# TNFAIP3 interacting protein 1 (Tnip1), Rattus norvegicus

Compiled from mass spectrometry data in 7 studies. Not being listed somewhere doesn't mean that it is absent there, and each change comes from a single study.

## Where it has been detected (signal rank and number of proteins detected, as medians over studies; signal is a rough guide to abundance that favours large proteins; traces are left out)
cardiomyocytes: #2800 of 4000 (1 study)
NR8383 cells: #3700 of 6000 (1 study)
primitive heart tube: #4400 of 7100 (1 study)
heart primordium: #4700 of 7200 (1 study)
heart: #4700 of 6700 (1 study)
neurointermediate lobe of pituitary: #5400 of 7800 (1 study)

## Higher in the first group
membrane-enriched fraction of rat L6 myoblast cell line differentiated into myotubes; 7-day myotubes vs undifferentiated myoblasts: 1.5-fold (n=3)

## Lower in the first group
angiotumoroids of primary rat breast tumor cells co-cultured with adipose-derived microvascular fragments in low-attachment culture vs spheroids of rat adipose-derived microvascular fragments grown in low-attachment culture; angiotumoroid (tumor cells plus microvascular fragments) vs microvascular fragment spheroid: 1.6-fold (n=4)